Title: GCC88 – GRIP and coiled-coil domain containing 88 kDa, Drosophila melanogaster [Q9VGR1]

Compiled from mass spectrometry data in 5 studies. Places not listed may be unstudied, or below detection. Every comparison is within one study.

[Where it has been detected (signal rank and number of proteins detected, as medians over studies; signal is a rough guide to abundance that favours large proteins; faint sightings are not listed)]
* S2 cells (Drosophila melanogaster with Cricket paralysis virus) | #560 of 1400 (1 study)
* S2 cells | #580 of 1400 (1 study)
* midgut | #1600 of 2400 (1 study)
* prepupa | #3600 of 6900 (1 study)

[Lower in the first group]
* P. entomophila infection (16 h) vs uninfected [dissected guts of adult female Drosophila melanogaster]: 2.4x (n=5)

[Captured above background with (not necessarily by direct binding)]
* MIM-Emerald pull-down vs yw control pull-down [anti-GFP pull-downs from salivary glands of third instar Drosophila melanogaster larvae]: 5.6x (n=4)